## maf-1 (dTTP/UTP pyrophosphatase) in Pseudomonas putida [Q88PB4]

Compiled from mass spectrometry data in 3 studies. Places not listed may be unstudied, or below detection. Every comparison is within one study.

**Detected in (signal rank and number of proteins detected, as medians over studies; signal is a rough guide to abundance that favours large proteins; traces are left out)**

cultured cells [no. 2100 of 3200 (2 studies, 1800 to 2400)]

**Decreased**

48 h vs 8 h in tubes, in Pseudomonas putida KT2440 engineered strain 2595: quantified only in tube 8 h (n=3)
50 uM PQQ vs DMSO, start-phase culture, in Pseudomonas putida KT2440 cells: 2.6-fold (n=4)
acetate vs glucose as sole carbon source, in rhamnolipid-producing Pseudomonas putida JAG1 (KT2440 derivative) cells grown in M9 mineral medium: quantified only in Glucose (n=5)